# Human PANC-1 pancreatic cancer cells after 7 days of the pan-RAS inhibitor RMC-7977 versus DMSO [1-189 of 2269]

RMC-7977 binds active, GTP-bound RAS and shuts down signalling through the RAF–MEK–ERK pathway. KRAS-mutant PANC-1 cells were exposed to the inhibitor or to DMSO for 168 hours, a period over which the study found macropinocytosis, a bulk fluid and protein uptake route that feeds RAS-driven tumours, rebounds and increases. Whole-cell proteomes were compared by label-free mass spectrometry.

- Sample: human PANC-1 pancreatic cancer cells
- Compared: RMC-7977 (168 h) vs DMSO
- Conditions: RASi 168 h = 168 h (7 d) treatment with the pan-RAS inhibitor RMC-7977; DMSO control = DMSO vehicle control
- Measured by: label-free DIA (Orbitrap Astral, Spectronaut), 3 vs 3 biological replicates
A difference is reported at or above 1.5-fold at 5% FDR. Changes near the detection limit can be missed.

Of 8599 proteins compared, 1222 were higher and 1047 lower in “RASi 168 h” than in “DMSO control”.

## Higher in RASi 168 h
PTGS1 (Prostaglandin G/H synthase 1): 18×; LGALS4 (Galectin-4): 13×; SCARB1 (Scavenger receptor class B member 1): 13×; CRABP1 (Cellular retinoic acid-binding protein 1): 11×; TMPRSS2 (Transmembrane protease serine 2): 11×; ALPG (Alkaline phosphatase, germ cell type): 11×; MFGE8 (Lactadherin): 11×; ALPP (Alkaline phosphatase, placental type): 9.7×; CDH1 (Cadherin-1): 8.9×; SCIN (Scinderin): 8.5×; KLHL24 (Kelch-like protein 24): 8.1×; COL21A1 (Collagen alpha-1(XXI) chain): 7.7×; HYKK (Hydroxylysine kinase): 7.5×; SPINT1 (Kunitz-type protease inhibitor 1): 7.5×; PADI3 (Protein-arginine deiminase type-3): 7.5×; SELENBP1 (Methanethiol oxidase): 6.8×; PDCD4 (Programmed cell death protein 4): 6.2×; RBP1 (Retinol-binding protein 1): 6×.
PLPP1 (Phospholipid phosphatase 1): 6×; MYL9 (Myosin regulatory light polypeptide 9): 5.8×; EDIL3 (EGF-like repeat and discoidin I-like domain-containing protein 3): 5.8×; CLDN10 (Claudin-10): 5.8×; NAT1 (Arylamine N-acetyltransferase 1): 5.6×; NAAA (N-acylethanolamine-hydrolyzing acid amidase): 5.5×; NEU1 (Sialidase-1): 5.5×; AKR1C3 (Aldo-keto reductase family 1 member C3): 5.5×; SH3BGRL2 (SH3 domain-binding glutamic acid-rich-like protein 2): 5.5×; GDA (Guanine deaminase): 5.4×; SLIT1 (Slit homolog 1 protein): 5.4×; STARD5 (StAR-related lipid transfer protein 5): 5.4×; SLC38A7 (Sodium-coupled neutral amino acid transporter 7): 5.4×; PPP1R1B (Protein phosphatase 1 regulatory subunit 1B): 5.3×; PPM1H (Protein phosphatase 1H): 5.3×; MAP2 (Microtubule-associated protein 2): 5.3×; GRAMD2B (GRAM domain-containing protein 2B): 5.3×; BCAS1 (Breast carcinoma-amplified sequence 1): 5.3×.
MOSPD1 (Motile sperm domain-containing protein 1): 5.3×; HGSNAT (Heparan-alpha-glucosaminide N-acetyltransferase): 5.2×; BTD (Biotinidase): 5×; CNNM1 (Metal transporter CNNM1): 5×; LLGL2 (LLGL scribble cell polarity complex component 2): 4.9×; CYS1 (Cystin-1): 4.9×; TXNIP (Thioredoxin-interacting protein): 4.9×; RIPOR3 (RIPOR family member 3): 4.8×; QPRT (Nicotinate-nucleotide pyrophosphorylase [carboxylating]): 4.7×; CLDN3 (Claudin-3): 4.7×; TM7SF2 (Delta(14)-sterol reductase TM7SF2): 4.7×; IREB2 (Iron-responsive element-binding protein 2): 4.6×; NIBAN1 (Protein Niban 1): 4.6×; SLC20A2 (Sodium-dependent phosphate transporter 2): 4.5×; P2RX4 (P2X purinoceptor 4): 4.5×; PBLD (Phenazine biosynthesis-like domain-containing protein): 4.5×; SLC25A30 (Kidney mitochondrial carrier protein 1): 4.4×; ENPP4 (Bis(5'-adenosyl)-triphosphatase ENPP4): 4.4×.
KLF13 (Krueppel-like factor 13): 4.4×; LDHD (Probable D-lactate dehydrogenase, mitochondrial): 4.4×; SORBS2 (Sorbin and SH3 domain-containing protein 2): 4.3×; SLC6A6 (Sodium- and chloride-dependent taurine transporter): 4.3×; TUBA4A (Tubulin alpha-4A chain): 4.3×; PPL (Periplakin): 4.2×; GALM (Galactose mutarotase): 4.2×; L1CAM (Neural cell adhesion molecule L1): 4.2×; CCL2 (C-C motif chemokine 2): 4.2×; SLC2A12 (Solute carrier family 2, facilitated glucose transporter member 12): 4.1×; CD63 (CD63 antigen): 4.1×; CLDN4 (Claudin-4): 4.1×; MATN2 (Matrilin-2): 4.1×; LYRM1 (LYR motif-containing protein 1): 4×; ACHE (Acetylcholinesterase): 4×; PADI2 (Protein-arginine deiminase type-2): 4×; PBXIP1 (Pre-B-cell leukemia transcription factor-interacting protein 1): 3.9×; EFEMP1 (EGF-containing fibulin-like extracellular matrix protein 1): 3.9×.
MTARC2 (Mitochondrial amidoxime reducing component 2): 3.9×; GSTM1 (Glutathione S-transferase Mu 1): 3.9×; HPSE (Heparanase): 3.9×; SYNE2 (Nesprin-2): 3.8×; FBLN1 (Fibulin-1): 3.8×; THSD7A (Thrombospondin type-1 domain-containing protein 7A): 3.8×; TRIM2 (Tripartite motif-containing protein 2): 3.8×.

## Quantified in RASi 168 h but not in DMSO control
LY75 (Lymphocyte antigen 75): 3/3 replicates; RAB17 (Ras-related protein Rab-17): 3/3 replicates; MYLK (Myosin light chain kinase, smooth muscle): 3/3 replicates; UNC79 (Protein unc-79 homolog): 3/3 replicates; MUC16 (Mucin-16): 3/3 replicates; ART5 (Ecto-ADP-ribosyltransferase 5): 3/3 replicates; TXNDC16 (Thioredoxin domain-containing protein 16): 3/3 replicates; LBH (Protein LBH): 3/3 replicates; GPX3 (Glutathione peroxidase 3): 3/3 replicates; ABCA5 (Cholesterol transporter ABCA5): 3/3 replicates; GPNMB (Transmembrane glycoprotein NMB): 3/3 replicates; TPD52L1 (Tumor protein D53): 3/3 replicates; NFASC (Neurofascin): 3/3 replicates; MT-CO1 (Cytochrome c oxidase subunit 1): 3/3 replicates; GPR155 (Lysosomal cholesterol signaling protein): 3/3 replicates; TTC39A (Tetratricopeptide repeat protein 39A): 3/3 replicates; MEGF6 (Multiple epidermal growth factor-like domains protein 6): 3/3 replicates; MGARP (Protein MGARP): 3/3 replicates; ABAT (4-aminobutyrate aminotransferase, mitochondrial): 3/3 replicates; STON1 (Stonin-1): 3/3 replicates; IL10RB (Interleukin-10 receptor subunit beta): 3/3 replicates; PDZK1 (Na(+)/H(+) exchange regulatory cofactor NHE-RF3): 3/3 replicates; CAVIN2 (Caveolae-associated protein 2): 3/3 replicates; SLC5A5 (Sodium/iodide cotransporter): 3/3 replicates; TENM3 (Teneurin-3): 3/3 replicates; DDO (D-aspartate oxidase): 3/3 replicates; SEMA4D (Semaphorin-4D): 3/3 replicates; STARD3 (StAR-related lipid transfer protein 3): 3/3 replicates; TMCC3 (Transmembrane and coiled-coil domain protein 3): 3/3 replicates; GAB1 (GRB2-associated-binding protein 1): 3/3 replicates.
SP6 (Transcription factor Sp6): 3/3 replicates; DMPK (Myotonin-protein kinase): 3/3 replicates.

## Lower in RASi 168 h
FOSB (Protein FosB): 8.1×; SPRY4 (Protein sprouty homolog 4): 7.6×; SH3PXD2A (SH3 and PX domain-containing protein 2A): 7.3×; LRR1 (Leucine-rich repeat protein 1): 6.9×; FOSL1 (Fos-related antigen 1): 6.6×; MAFF (Transcription factor MafF): 6.2×; SMOX (Spermine oxidase): 5.9×; UPK1B (Uroplakin-1b): 5.1×; HOXB6 (Homeobox protein Hox-B6): 5×; JUNB (Transcription factor JunB): 4.5×; UHRF1 (E3 ubiquitin-protein ligase UHRF1): 4.3×; MT1A (Metallothionein-1A): 4.2×; COL1A1 (Collagen alpha-1(I) chain): 4×; ARHGAP11A (Rho GTPase-activating protein 11A): 3.8×; FANCD2 (Fanconi anemia group D2 protein): 3.8×; RAD18 (E3 ubiquitin-protein ligase RAD18): 3.7×; MCM10 (Protein MCM10 homolog): 3.7×; CDKN3 (Cyclin-dependent kinase inhibitor 3): 3.7×; FBXO5 (F-box only protein 5): 3.7×; DDX11 (ATP-dependent DNA helicase DDX11): 3.7×; KLHL4 (Kelch-like protein 4): 3.6×; SLC25A37 (Mitoferrin-1): 3.6×; CDC20 (Cell division cycle protein 20 homolog): 3.6×; HMGA2 (High mobility group protein HMGI-C): 3.6×; MIS18A (Protein Mis18-alpha): 3.5×; ATAD2 (ATPase family AAA domain-containing protein 2): 3.5×; ANGPTL4 (Angiopoietin-related protein 4): 3.5×; RAP1GAP2 (Rap1 GTPase-activating protein 2): 3.5×; OIP5 (Protein Mis18-beta): 3.4×; SGO2 (Shugoshin 2): 3.4×.
LIN28B (Protein lin-28 homolog B): 3.4×; OTUB2 (Ubiquitin thioesterase OTUB2): 3.4×; SATB2 (DNA-binding protein SATB2): 3.4×; STEAP1 (STEAP1 protein): 3.4×; CDCA2 (Cell division cycle-associated protein 2): 3.4×; HOXB7 (Homeobox protein Hox-B7): 3.4×; HOXB8 (Homeobox protein Hox-B8): 3.3×; UBASH3B (Ubiquitin-associated and SH3 domain-containing protein B): 3.3×; NGEF (Ephexin-1): 3.3×; H1-3 (Histone H1.3): 3.3×; CDC45 (Cell division control protein 45 homolog): 3.3×; KIF22 (Kinesin-like protein KIF22): 3.3×; BRIP1 (Fanconi anemia group J protein): 3.3×; PHF19 (PHD finger protein 19): 3.3×; KIF15 (Kinesin-like protein KIF15): 3.3×; RBBP8 (DNA endonuclease RBBP8): 3.3×; UBE2S (Ubiquitin-conjugating enzyme E2 S): 3.3×; OBI1 (ORC ubiquitin ligase 1): 3.2×; SEMA4B (Semaphorin-4B): 3.2×; H1-2 (Histone H1.2): 3.2×; MLPH (Melanophilin): 3.2×; SELENOS (Selenoprotein S): 3.2×; SLC20A1 (Sodium-dependent phosphate transporter 1): 3.2×; WDR76 (WD repeat-containing protein 76): 3.2×; DNA2 (DNA replication ATP-dependent helicase/nuclease DNA2): 3.2×; RUNX2 (Runt-related transcription factor 2): 3.2×; BUB1 (Mitotic checkpoint serine/threonine-protein kinase BUB1): 3.2×; LTBP2 (Latent-transforming growth factor beta-binding protein 2): 3.1×; LIMD2 (LIM domain-containing protein 2): 3.1×; LIMS3/LIMS4 (LIM and senescent cell antigen-like-containing domain protein 3): 3.1×.
ALAS1 (5-aminolevulinate synthase, non-specific, mitochondrial): 3.1×; FGFRL1 (Fibroblast growth factor receptor-like 1): 3.1×; RBL1 (Retinoblastoma-like protein 1): 3.1×; SPDL1 (Protein Spindly): 3.1×; ZCCHC4 (rRNA N(6)-adenosine-methyltransferase ZCCHC4): 3.1×; CENPE (Centromere-associated protein E): 3.1×; FLI1 (Friend leukemia integration 1 transcription factor): 3.1×; PNMA2 (Paraneoplastic antigen Ma2): 3.1×; TPPP3 (Tubulin polymerization-promoting protein family member 3): 3.1×; PSMC3IP (Homologous-pairing protein 2 homolog): 3.1×; PALB2 (Partner and localizer of BRCA2): 3.1×; LAMC2 (Laminin subunit gamma-2): 3.1×; BRME1 (Break repair meiotic recombinase recruitment factor 1): 3.1×; CENPI (Centromere protein I): 3×; CDC25B (M-phase inducer phosphatase 2): 3×; CDCA7 (Cell division cycle-associated protein 7): 3×; PRAG1 (Inactive tyrosine-protein kinase PRAG1): 3×; MCM8 (DNA helicase MCM8): 3×.

ERK-dependent immediate-early and feedback proteins (FOSB, FOSL1, JUNB, SPRY4) remain strongly reduced, and replication and mitotic proteins such as UHRF1, MCM10 and CDC20 are lower, so part of the pattern reflects slowed division. Among the gains are epithelial proteins such as CDH1, SPINT1, LGALS4 and CLDN10, together with the scavenger receptor SCARB1 and the lysosomal sialidase NEU1, in line with the endocytic and lysosomal remodelling the study links to macropinocytosis.